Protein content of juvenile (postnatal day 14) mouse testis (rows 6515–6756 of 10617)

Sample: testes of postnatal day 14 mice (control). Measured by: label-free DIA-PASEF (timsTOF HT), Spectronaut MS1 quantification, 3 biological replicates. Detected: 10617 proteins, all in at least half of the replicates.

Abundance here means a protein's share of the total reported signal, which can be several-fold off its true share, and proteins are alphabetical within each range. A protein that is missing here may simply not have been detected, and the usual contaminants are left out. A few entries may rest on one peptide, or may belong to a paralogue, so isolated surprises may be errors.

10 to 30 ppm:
0610010K14Rik
A4galt
Aars2
Abcb8
Acvr1
Adck1
Adipoq
Afg2b
Ago3
Alkbh4
Anapc16
Ang
Ankrd49
Antxr1
Arfip2
Arl13b
Armc7
Arsa
Asb9
Atpsckmt
Atxn1l
Aup1
B4galnt1
Bahd1
Bckdk
Bcl9
Bptf
C8g
Ca1
Cactin
Camlg
Capn15
Cask
Casp2
Cbx8
Ccdc127
Ccm2
Cd109
Cd151
Cd163
Cdc123
Cdc26
Cdkn2c
Cenps
Cep120
Cfap410
Chfr
Clcn7
Cldn11
Clk3
Cmc1
Csf1r
Cspg4
Custos
Dchs1
Ddx49
Ddx60
Dennd2b
Desi1
Dhcr24
Dnmt3a
Dnttip2
Dot1l
Dph3
Dus4l
E330021D16Rik
Eaf1
Eapp
Ears2
Eif2ak4
Elavl3
Elovl2
Emilin1
Enpp3
Entpd1
Erbb4
Ercc8
Esyt1
Ethe1
Fbxw11
Fcgr2b
Flcn
Foxj3
Fsd1l
Fundc1
Galnt2
Garem1
Gfod2
Gid4
Gm382
Gm45194
Gng5
Gpalpp1
Gpm6b
Heg1
Heph
Hip1r
Hmgxb4
Hnmt
Homer1
Hpdl
Hs2st1
Htra1
Icam1
Iftap
Ighv1-58
Ighv2-9-1
Ipo8
Kat6b
Katnip
Kctd11
Kdm2b
Kifap3
Klc3
Klhdc4
Kntc1
Lipt1
Lpcat4
Ltbp2
Luzp4
Maf1
Map7d1
Mapda
Masp1
Matk
Max
Me3
Mef2d
Mgat4b
Mis12
Mospd2
Mpc1
Mpv17
Mrfap1
Mrpl28
Mrpl4
Mrpl55
Mrpl9
Mtcl2
Mtrfr
Mynn
Myo1e
Nabp1
Nagpa
Noa1
Noc2l
Nol10
Notch1
Nrk
Olfml3
Pabir1
Pafah2
Pak6
Parp3
Pbx2
Pdp2
Per1
Pex6
Pfdn1
Pfkfb1
Phaf1
Phkb
Pip5k1b
Plac8
Plekha8
Pole2
Ppp1r1b
Prkca
Prmt3
Prr5
Prss45
Psen1
Psmd10
Pttg1
Rab29
Rbm28
Rchy1
Ret
Rhot1
Rmc1
Rnf115
Rnf138rt1
Rpap1
S100a9
S100pbp
Sash3
Scai
Sdhd
Sfrp1
Shcbp1
Shoc1
Shq1
Sipa1l1
Slc27a4
Slc39a6
Slc39a7
Slc7a1
Smad5
Smoc1
Snx21
Stag3
Stard4
Stk26
Stxbp4
Supt7l
Syngr4
Taf1a
Tbc1d25
Tbrg4
Terf1
Tex9
Thbs3
Timm17b
Tmem205
Tmem65
Tpbgl
Trappc13
Trim13
Trim37
Tsen54
Tsga10
Tspan6
Tubb1
Txndc16
Ubac2
Ube2d2b
Ube2e1
Ube2j1
Ube2w
Ubxn11
Ung
Usb1
Vmp1
Vti1a
Wdr55
Yaf2
Zbtb16
Zdbf2
Zfp362
Zfp407
Zmiz2
Znf511